Mus musculus T-box transcription factor T (Tbxt)

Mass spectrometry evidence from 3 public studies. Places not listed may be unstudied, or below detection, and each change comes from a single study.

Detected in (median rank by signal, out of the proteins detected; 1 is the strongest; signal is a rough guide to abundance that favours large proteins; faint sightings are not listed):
* posterior presomitic mesoderm | rank 1700 of 7400 (1 study)
* anterior presomitic mesoderm | rank 4100 of 7500 (1 study)
* NIH-3T3 cells | rank 4500 of 6800 (1 study)

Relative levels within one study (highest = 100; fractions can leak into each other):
* posterior presomitic mesoderm 100, anterior presomitic mesoderm 13, somites 2

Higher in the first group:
* mouse embryonic stem cell-derived gastruloids; 96 h vs 0 h: quantified only in 96 h (n=3)
* mouse embryonic stem cell-derived gastruloids; 72 h vs 0 h: quantified only in 72 h (n=3)

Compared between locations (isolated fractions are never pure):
* Mus musculus; posterior PSM vs anterior PSM: 6.3x higher (n=3)